Arabidopsis thaliana CBSDUF1 (DUF21 domain-containing protein At4g14240)

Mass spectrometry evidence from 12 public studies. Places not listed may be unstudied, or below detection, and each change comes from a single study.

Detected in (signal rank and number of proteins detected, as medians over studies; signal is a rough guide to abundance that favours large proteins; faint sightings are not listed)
• shoot — rank 2800 of 6100 (2 studies, 2500 to 3000)
• seedling — rank 2600 of 4700 (3 studies, 1800 to 3000)
• root — rank 3500 of 7600 (3 studies, 2400 to 4900)
• seed — rank 4600 of 7800 (1 study)
• whole plant — rank 5000 of 7700 (2 studies, 3300 to 6600)

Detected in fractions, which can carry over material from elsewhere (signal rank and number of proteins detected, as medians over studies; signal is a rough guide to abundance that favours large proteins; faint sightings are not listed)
• root, plasma membrane — rank 980 of 4800 (1 study)

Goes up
• Arabidopsis thaliana Col-0 plants | carbon starvation vs control with carbon | 1.8-fold (n=4)

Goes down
• seeds of Arabidopsis thaliana accession Cvi-0 vs seeds of Arabidopsis thaliana accession Col-0 | Cvi-0 vs Col-0, imbibed seeds, monosomal fraction | 5.1-fold (n=3)
• seeds of Arabidopsis thaliana accession Cvi-0 vs seeds of Arabidopsis thaliana accession Col-0 | Cvi-0 vs Col-0, imbibed seeds, polysomal fraction | 2.1-fold (n=3)

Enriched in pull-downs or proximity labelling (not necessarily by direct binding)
• streptavidin pull-downs from roots of Arabidopsis thaliana seedlings fed biotin | CASP1-TurboID vs plasma membrane TurboID (SYP122) | quantified only in CASP1-TurboID (n=3)